== Arabidopsis thaliana At1g09490, NAD-dependent epimerase/dehydratase domain-containing protein ==

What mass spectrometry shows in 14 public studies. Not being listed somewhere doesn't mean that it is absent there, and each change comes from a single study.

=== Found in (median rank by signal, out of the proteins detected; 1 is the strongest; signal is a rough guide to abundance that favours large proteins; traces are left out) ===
seed — rank 1500 of 7800 (1 study)
rosette — rank 1400 of 2500 (1 study)
leaf — rank 1600 of 2800 (1 study)
leaf epidermis (Arabidopsis thaliana with Fusarium graminearum) — rank 1900 of 3600 (1 study)
seedling — rank 2400 of 5400 (4 studies, 2000 to 2800)
leaf epidermis — rank 2000 of 3700 (1 study)
whole plant — rank 2800 of 4900 (3 studies, 2400 to 4800)

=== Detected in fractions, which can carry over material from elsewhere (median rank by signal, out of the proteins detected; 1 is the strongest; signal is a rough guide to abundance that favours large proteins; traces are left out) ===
hypocotyl, cytosol — rank 660 of 2900 (1 study)
seed, monosomes — rank 1400 of 5900 (1 study)
seed, polysomes — rank 1900 of 6400 (1 study)

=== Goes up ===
seeds of Arabidopsis thaliana accession Cvi-0 vs seeds of Arabidopsis thaliana accession Col-0; Cvi-0 vs Col-0, imbibed seeds, monosomal fraction: 2.6-fold (n=3)
Arabidopsis thaliana plants; carbon starvation vs control with carbon, in atg5 knockout: 1.7-fold (n=4)
Arabidopsis thaliana plants; carbon starvation vs control with carbon, in atg7 knockout: 2.5-fold (n=4)
Arabidopsis thaliana plants; nitrogen starvation vs control with nitrogen, in atg7 knockout: 1.7-fold (n=4)
Arabidopsis thaliana plants; carbon starvation vs control with carbon, in atg8 nine-gene mutant: 1.7-fold (n=4)
Arabidopsis thaliana plants; nitrogen starvation vs control with nitrogen, in atg8 nine-gene mutant: 1.7-fold (n=4)

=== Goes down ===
leaves of 28-day-old Arabidopsis thaliana plants; pNHP1 line vs wild type: 1.8-fold (n=3)
leaves of 28-day-old Arabidopsis thaliana plants; pNHP2 line vs wild type: 1.9-fold (n=3)